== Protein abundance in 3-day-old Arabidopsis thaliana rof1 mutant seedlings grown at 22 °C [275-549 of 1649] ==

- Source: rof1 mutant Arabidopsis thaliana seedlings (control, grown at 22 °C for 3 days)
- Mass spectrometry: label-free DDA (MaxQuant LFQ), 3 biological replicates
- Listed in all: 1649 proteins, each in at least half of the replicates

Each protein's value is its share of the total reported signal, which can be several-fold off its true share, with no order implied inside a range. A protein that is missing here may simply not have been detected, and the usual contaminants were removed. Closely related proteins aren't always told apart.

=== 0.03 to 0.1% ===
Symbol	Protein id	Protein
ACLB-1	Q9C522	ATP-citrate synthase beta chain protein 1
ACX1	O65202	Peroxisomal acyl-coenzyme A oxidase 1
ACX3	P0CZ23	Acyl-coenzyme A oxidase 3, peroxisomal
AGP31	Q9FZA2	Non-classical arabinogalactan protein 31
ALAAT1	F4I7I0	Alanine aminotransferase 1, mitochondrial
ALDH11A3	Q1WIQ6	NADP-dependent glyceraldehyde-3-phosphate dehydrogenase
ALDH2B4	Q9SU63	Aldehyde dehydrogenase family 2 member B4, mitochondrial
ALDH7B4	Q9SYG7	Aldehyde dehydrogenase family 7 member B4
ANN2	Q9XEE2	Annexin D2
AOR	Q9ZUC1	NADPH-dependent alkenal/one oxidoreductase, chloroplastic
APA3	Q9XEC4	Aspartic proteinase A3
APM1	Q8VZH2	Aminopeptidase M1
APX3	Q42564	L-ascorbate peroxidase 3
ARF2-A/ARF1/ARF2-B	Q9LQC8	ADP-ribosylation factor 2-A
ASN1	P49078	Asparagine synthetase [glutamine-hydrolyzing] 1
ASP3	P46644	Aspartate aminotransferase 3, chloroplastic
At1g03680	O48737	Thioredoxin M1, chloroplastic
At1g09640	O04487	Probable elongation factor 1-gamma 1
At1g12230	Q56WS4	transaldolase
At1g13930	Q9XI93	Nodulin-related protein 2
At1g14810	Q8VYI4	aspartate-semialdehyde dehydrogenase
At1g23190	O49299	Probable phosphoglucomutase, cytoplasmic 1
At1g24360	P33207	3-oxoacyl-[acyl-carrier-protein] reductase, chloroplastic
At1g29880	O23627	Glycine--tRNA ligase, mitochondrial 1
At1g32060	P25697	Phosphoribulokinase, chloroplastic
At1g73230	Q9CAT7	Nascent polypeptide-associated complex subunit beta
At2g14880	Q8RXG0	Uncharacterized protein At2g14880
At2g20420	O82662	Succinate--CoA ligase [ADP-forming] subunit beta, mitochondrial
At2g21390	Q9SJT9	Coatomer subunit alpha-2
At2g21870	Q9SJ12	Probable ATP synthase 24 kDa subunit, mitochondrial
At2g34700	O64586	Pollen Ole e 1 allergen and extensin family protein
AT2S1	P15457	2S seed storage protein 1
At3g05900	F4J9K9	Neurofilament protein-like protein
At3g20820	Q9LT39	Leucine-rich repeat (LRR) family protein
At3g52300	Q9FT52	ATP synthase subunit d, mitochondrial
At3g58140	Q94K73	Phenylalanine--tRNA ligase, chloroplastic/mitochondrial
At4g10480	Q9SZY1	Nascent polypeptide-associated complex subunit alpha-like protein 4
At4g22670	Q93YR3	FAM10 family protein At4g22670
At4g31490	Q9SV20	Coatomer subunit beta-2
At4g34450	Q0WW26	Coatomer subunit gamma
At5g06290	Q9C5R8	2-Cys peroxiredoxin BAS1-like, chloroplastic
At5g14910	Q93VK7	AT5g14910/F2G14_30
At5g24490	Q94K97	30S ribosomal protein
At5g40420	Q39165	Oleosin 21.2 kDa
At5g58330	Q8H1E2	Malate dehydrogenase [NADP], chloroplastic
ATJ3	Q94AW8	Chaperone protein dnaJ 3
ATP4	Q04613	ATP synthase protein MI25
atpE	P09468	ATP synthase epsilon chain, chloroplastic
BCA2	P42737	Beta carbonic anhydrase 2, chloroplastic
BGLC1	Q8W112	Beta-D-glucan exohydrolase-like protein
BTF3	Q9SMW7	Basic transcription factor 3
BTR1	Q9LZ82	Protein BTR1
BXL4	Q9FLG1	Beta-D-xylosidase 4
CAC2	O04983	Biotin carboxylase, chloroplastic
CAC3	Q9LD43	Acetyl-coenzyme A carboxylase carboxyl transferase subunit alpha, chloroplastic
CAD9	P42734	Probable cinnamyl alcohol dehydrogenase 9
CAS	Q9FN48	Calcium sensing receptor, chloroplastic
CBSX3	Q9LEV3	CBS domain-containing protein CBSX3, mitochondrial
CCT8	Q94K05	T-complex protein 1 subunit theta
CFBP1	P25851	Fructose-1,6-bisphosphatase 1, chloroplastic
ChlADR1	Q9FZ42	NADPH-dependent aldehyde reductase 1, chloroplastic
CHLD	Q9SJE1	Magnesium-chelatase subunit ChlD, chloroplastic
CHLM	Q9SW18	Magnesium protoporphyrin IX methyltransferase, chloroplastic
CNX1	P29402	Calnexin homolog 1
CP33	Q39061	RNA-binding protein CP33, chloroplastic
CPN10-2	O80504	10 kDa chaperonin 2, chloroplastic
CRD1	Q9M591	Magnesium-protoporphyrin IX monomethyl ester [oxidative] cyclase, chloroplastic
CRT1	O04151	Calreticulin-1
CSY3	Q9SJH7	Citrate synthase 3, peroxisomal
CYFBP	Q9MA79	Fructose-1,6-bisphosphatase, cytosolic
CYSC1	Q9S757	Bifunctional L-3-cyanoalanine synthase/cysteine synthase C1, mitochondrial
CYTB5-E	Q42342	Cytochrome b5 isoform E
CYTC-1	O23138	Cytochrome c-1
DHAR1	Q9FWR4	Glutathione S-transferase DHAR1, mitochondrial
DIM	Q39085	Delta(24)-sterol reductase
DJ1A	Q9FPF0	Protein DJ-1 homolog A
DTC	Q9C5M0	Mitochondrial dicarboxylate/tricarboxylate transporter DTC
EBP1	Q96327	ERBB-3 BINDING PROTEIN 1
ELF5A-2	Q93VP3	Eukaryotic translation initiation factor 5A-2
ERD14	P42763	Dehydrin ERD14
F13I12.120	Q9SD66	Thylakoid soluble phosphoprotein
F17O14.21	Q9C9Y5	Putative elongation factor P (EF-P); 66839-65711
F26G5_50	Q9LXQ2	At3g44100
FBA3	Q9ZU52	Fructose-bisphosphate aldolase 3, chloroplastic
FDH1	Q9S7E4	Formate dehydrogenase, chloroplastic/mitochondrial
FER1	Q39101	Ferritin-1, chloroplastic
FLA2	Q9SU13	Fasciclin-like arabinogalactan protein 2
FLA8	O22126	Fasciclin-like arabinogalactan protein 8
FQR1	Q9LSQ5	NAD(P)H dehydrogenase (quinone) FQR1
FSD1	P21276	Superoxide dismutase [Fe] 1, chloroplastic
FTSH2	O80860	ATP-dependent zinc metalloprotease FTSH 2, chloroplastic
FUM1	P93033	Fumarate hydratase 1, mitochondrial
GAPA2	Q9LPW0	Glyceraldehyde-3-phosphate dehydrogenase GAPA2, chloroplastic
GDI2	O24653	Guanosine nucleotide diphosphate dissociation inhibitor 2
GLB1	Q9ZST4	Nitrogen regulatory protein P-II homolog
GLDP1	Q94B78	Glycine dehydrogenase (decarboxylating) 1, mitochondrial
GLL22	Q1H583	GDSL esterase/lipase 22
GLN1-3	Q9LVI8	Glutamine synthetase cytosolic isozyme 1-3
GLO1	Q9LRR9	Glycolate oxidase 1
GLX1	O65398	Lactoylglutathione lyase GLX1
GPX6	O48646	Probable phospholipid hydroperoxide glutathione peroxidase 6, mitochondrial
GRF2	Q01525	14-3-3-like protein GF14 omega
GRF6	P48349	14-3-3-like protein G-BOX factor 14 lambda
GRF9	Q96299	14-3-3-like protein GF14 mu
GSA1	P42799	Glutamate-1-semialdehyde 2,1-aminomutase 1, chloroplastic
GSTF10	P42761	Glutathione S-transferase F10
GSTF9	O80852	Glutathione S-transferase F9
GSTU20	Q8L7C9	Glutathione S-transferase U20
HCF136	O82660	Photosystem II stability/assembly factor HCF136, chloroplastic
HCF244	O65502	Protein HIGH CHLOROPHYLL FLUORESCENCE PHENOTYPE 244, chloroplastic
HEMB1	Q9SFH9	Delta-aminolevulinic acid dehydratase 1, chloroplastic
HEME2	O22886	Uroporphyrinogen decarboxylase 2, chloroplastic
HOL1	Q0WP12	Thiocyanate methyltransferase 1
HPR	Q9C9W5	Glycerate dehydrogenase HPR, peroxisomal
HSP70-3	O65719	Heat shock 70 kDa protein 3
HSP70-4	Q9LHA8	Heat shock 70 kDa protein 4
HSP70-7	Q9LTX9	Heat shock 70 kDa protein 7, chloroplastic
HSP70-9	Q8GUM2	Heat shock 70 kDa protein 9, mitochondrial
IIL1	Q94AR8	3-isopropylmalate dehydratase large subunit, chloroplastic
IPMS1	Q9LPR4	2-isopropylmalate synthase 1, chloroplastic
ISPG	F4K0E8	4-hydroxy-3-methylbut-2-en-1-yl diphosphate synthase (ferredoxin), chloroplastic
JAL11	Q5XF82	Jacalin-related lectin 11
JAL33	O04311	Jacalin-related lectin 33
JAL4	Q9LQ31	Jacalin-related lectin 4
KAS1	P52410	3-oxoacyl-[acyl-carrier-protein] synthase I, chloroplastic
LAP1	P30184	Leucine aminopeptidase 1
LEA26	O80576	At2g44060
LEA29	Q9LW12	Late embryogenesis abundant protein 29
lea32	Q9ZRT9	LEA
LFNR1	Q9FKW6	Ferredoxin--NADP reductase, leaf isozyme 1, chloroplastic
LFNR2	Q8W493	Ferredoxin--NADP reductase, leaf isozyme 2, chloroplastic
LHCA1	Q01667	Chlorophyll a-b binding protein 6, chloroplastic
LHCA2	Q9SYW8	Photosystem I chlorophyll a/b-binding protein 2, chloroplastic
LOX1	Q06327	Linoleate 9S-lipoxygenase 1
LPD1	Q9M5K3	Dihydrolipoyl dehydrogenase 1, mitochondrial
LPD2	F4JLP5	Dihydrolipoyl dehydrogenase 2, chloroplastic
LTA2	Q9SQI8	Dihydrolipoyllysine-residue acetyltransferase component 4 of pyruvate dehydrogenase complex, chloroplastic
MDAR2	Q93WJ8	Monodehydroascorbate reductase 2
ML3	Q9FF98	MD-2-related lipid-recognition protein 3
MLP2	Q96274	Major latex homologue type2
MLP423	Q93VR4	MLP-like protein 423
MOJ9.20	F4K5B9	Eukaryotic aspartyl protease family protein
MPA1	Q8H0S9	Puromycin-sensitive aminopeptidase
MPPalpha1	Q9ZU25	Probable mitochondrial-processing peptidase subunit alpha-1, mitochondrial
MPPbeta	Q42290	Probable mitochondrial-processing peptidase subunit beta, mitochondrial
MSR4	P54150	Peptide methionine sulfoxide reductase A4, chloroplastic
NDPK2	O64903	Nucleoside diphosphate kinase II, chloroplastic
NDPK3/NDK4	O49203	Nucleoside diphosphate kinase III, chloroplastic/mitochondrial
NIR1	Q39161	Ferredoxin--nitrite reductase, chloroplastic
NIT1	P32961	Nitrilase 1
NUCL1	Q9FVQ1	Nucleolin 1
NUDT3	Q8L831	Nudix hydrolase 3
OASA1	P47998	Cysteine synthase 1
OASB	P47999	Cysteine synthase, chloroplastic/chromoplastic
OL2	Q42431	Oleosin 20.3 kDa
OMT1	Q9FK25	Flavone 3'-O-methyltransferase 1
PAB2	P42731	Polyadenylate-binding protein 2
PAB4	O22173	Polyadenylate-binding protein 4
PAB8	Q9FXA2	Polyadenylate-binding protein 8
PAC1	O81148	Proteasome subunit alpha type-4-A
PAF1	P34066	Proteasome subunit alpha type-1-A
PAG1	O23715	Proteasome subunit alpha type-3
PAP3	O82291	Probable plastid-lipid-associated protein 3, chloroplastic
PAP8	Q941D3	Probable plastid-lipid-associated protein 8, chloroplastic
PATL1	Q56WK6	Patellin-1
PATL2	Q56ZI2	Patellin-2
PBA1	Q8LD27	Proteasome subunit beta type-6
PBF1	P42742	Proteasome subunit beta type-1
PDE334	Q42139	AT4g32260/F10M6_100
PDH2	Q38799	Pyruvate dehydrogenase E1 component subunit beta-1, mitochondrial
PDIL2-1	O22263	Protein disulfide-isomerase like 2-1
PER57	Q43729	Peroxidase 57
petB	P56773	Cytochrome b6
PGD3	Q9FFR3	6-phosphogluconate dehydrogenase, decarboxylating 3, chloroplastic
PGDH1	O49485	D-3-phosphoglycerate dehydrogenase 1, chloroplastic
PGM2	Q9M9K1	Probable 2,3-bisphosphoglycerate-independent phosphoglycerate mutase 2
PIP1-2	Q06611	Aquaporin PIP1-2
PKP1	Q9LIK0	Plastidial pyruvate kinase 1, chloroplastic
PLDALPHA1	Q38882	Phospholipase D alpha 1
PMDH1	O82399	Malate dehydrogenase 1, peroxisomal
PMDH2	Q9ZP05	Malate dehydrogenase 2, peroxisomal
PME3	O49006	Pectinesterase/pectinesterase inhibitor 3
POP2	Q94CE5	Gamma-aminobutyrate transaminase POP2, mitochondrial
PORC	O48741	Protochlorophyllide reductase C, chloroplastic
PPA6	Q9LXC9	Soluble inorganic pyrophosphatase 6, chloroplastic
PPDK	O23404	Pyruvate, phosphate dikinase 1, chloroplastic
PRXIIF	Q9M7T0	Peroxiredoxin-2F, mitochondrial
psaA	P56766	Photosystem I P700 chlorophyll a apoprotein A1
PSAE2	Q9S714	Photosystem I reaction center subunit IV B, chloroplastic
PSRP5	Q9LER7	Large ribosomal subunit protein cL37
PTAC16	Q9STF2	Protein PLASTID TRANSCRIPTIONALLY ACTIVE 16, chloroplastic
QCR7-1	Q9SUU5	Cytochrome b-c1 complex subunit 7-1, mitochondrial
RACK1A	O24456	Small ribosomal subunit protein RACK1z
RACK1B	Q9C4Z6	Small ribosomal subunit protein RACK1y
RBCS-1B	P10796	Ribulose bisphosphate carboxylase small subunit 1B, chloroplastic
RBG7	Q03250	Glycine-rich RNA-binding protein 7
REC1	F4HS99	Protein REDUCED CHLOROPLAST COVERAGE 1
RFS6	Q8RX87	Probable galactinol--sucrose galactosyltransferase 6
RGP1	Q9SRT9	UDP-arabinopyranose mutase 1
RIDA	Q94JQ4	Reactive Intermediate Deaminase A, chloroplastic
RPE	Q9SAU2	Ribulose-5-phosphate-3-epimerase, chloroplastic
RPL1	Q9LY66	Large ribosomal subunit protein uL1c
RPL10	Q9FY50	Large ribosomal subunit protein uL10c
RPL10AA	Q8VZB9	Large ribosomal subunit protein uL1z
RPL11	Q9MAP3	Large ribosomal subunit protein uL11c
RPL13AA	Q9SFU1	Large ribosomal subunit protein uL13z
RPL13AB	Q9LRX8	Large ribosomal subunit protein uL13y
rpl14	P56792	Large ribosomal subunit protein uL14c
RPL17A/RPL17B	Q93VI3	Large ribosomal subunit protein uL22z
RPL18	Q9SX68	Large ribosomal subunit protein uL18c
rpl2-A	P56791	Large ribosomal subunit protein uL2cz/uL2cy
RPL21E/RPL21A	Q9FDZ9	Large ribosomal subunit protein eL21x/eL21w
RPL24	P92959	Large ribosomal subunit protein uL24c
RPL24B/RPL24A	P38666	Large ribosomal subunit protein eL24y
RPL27AB/RPL27AC	Q9LR33	Large ribosomal subunit protein uL15y
RPL28C	Q9M0E2	Large ribosomal subunit protein eL28y
RPL29	Q9FJP3	Large ribosomal subunit protein uL29c
RPL30C/RPL30A	Q9LSA3	Large ribosomal subunit protein eL30x
RPL31	Q9FWS4	Large ribosomal subunit protein bL31c
RPL34C	Q9LJW6	Large ribosomal subunit protein eL34x
RPL35A	Q9SF53	Large ribosomal subunit protein uL29z
RPL38A	O22860	Large ribosomal subunit protein eL38z/eL38y
RPN1A	Q9SIV2	26S proteasome non-ATPase regulatory subunit 2 homolog A
RPS10A	Q9SW09	Small ribosomal subunit protein eS10z
RPS10B	Q9FFS8	Small ribosomal subunit protein eS10y
RPS11A	P16181	Small ribosomal subunit protein uS17z
RPS12A	Q9S9P1	Small ribosomal subunit protein eS12z
RPS13	P42732	Small ribosomal subunit protein uS13c
RPS15A/RPS15D	Q08112	Small ribosomal subunit protein uS19u
RPS17	P16180	Small ribosomal subunit protein uS17c
RPS17C/RPS17B/RPS17D/…	Q9SQZ1	Small ribosomal subunit protein eS17x
RPS19A	Q9SGA6	Small ribosomal subunit protein eS19z
RPS24A	Q9SS17	Small ribosomal subunit protein eS24z
RPS24B	Q8LC83	Small ribosomal subunit protein eS24y
RPS27A/RPS27B	O64650	Small ribosomal subunit protein eS27z
RPS3AA	Q9CAV0	Small ribosomal subunit protein eS1z
rps4	P56799	Small ribosomal subunit protein uS4c
rps5	P93014	Small ribosomal subunit protein uS5c
RPS6A	O48549	Small ribosomal subunit protein eS6z
RPS7A	Q9C514	Small ribosomal subunit protein eS7z
RPS7C	Q8LD03	Small ribosomal subunit protein eS7x
rps8	P56801	Small ribosomal subunit protein uS8c
RPS9	Q9XJ27	Small ribosomal subunit protein uS9c
RPT1A	Q9SSB5	26S proteasome regulatory subunit 7 homolog A
RPT5A/RPT5B	Q9SEI2	26S proteasome regulatory subunit 6A homolog A
SAP1	Q9ZVS5	Eukaryotic aspartyl protease family protein
SCP2	Q9FMN0	Sterol carrier protein 2
SDH1-1	O82663	Succinate dehydrogenase [ubiquinone] flavoprotein subunit 1, mitochondrial
SEC31B	Q8L611	Protein transport protein SEC31 homolog B
SFGH	Q8LAS8	S-formylglutathione hydrolase
SIR	Q9LZ66	Assimilatory sulfite reductase (ferredoxin), chloroplastic
SKS5	Q9SGR6	AT1G76160 protein
STIC2	O82230	Nucleoid-associated protein At2g24020, chloroplastic
STR4	Q9M158	Rhodanese-like domain-containing protein 4, chloroplastic
TGG1	P37702	Myrosinase 1
TIF3A1	Q9LD55	Eukaryotic translation initiation factor 3 subunit A
TL29	P82281	Thylakoid lumenal 29 kDa protein, chloroplastic
TOC159	O81283	Translocase of chloroplast 159, chloroplastic
TOC75-3	Q9STE8	Protein TOC75-3, chloroplastic
TRA2	Q9LYR4	Aldolase-type TIM barrel family protein
TRXM2	Q9SEU8	Thioredoxin M2, chloroplastic
TS1	Q9S7B5	Threonine synthase 1, chloroplastic
TUBB5	P29513	Tubulin beta-5 chain
UBA1	P93028	Ubiquitin-activating enzyme E1 1
UGD2	Q9LIA8	UDP-glucose 6-dehydrogenase 2
UGE1	Q42605	Bifunctional UDP-glucose 4-epimerase and UDP-xylose 4-epimerase 1
UGP2	Q9M9P3	UTP--glucose-1-phosphate uridylyltransferase 2
VDAC2	Q9FJX3	Mitochondrial outer membrane protein porin 2
VDAC3	Q9SMX3	Mitochondrial outer membrane protein porin 3
VHA-C	Q9SDS7	V-type proton ATPase subunit C
VHA-D	Q9XGM1	V-type proton ATPase subunit D
VHA-E1	Q39258	V-type proton ATPase subunit E1
XTH4	Q39099	Xyloglucan endotransglucosylase/hydrolase protein 4
XYLA	Q9FKK7	Xylose isomerase
YchF1	Q9SA73	Obg-like ATPase 1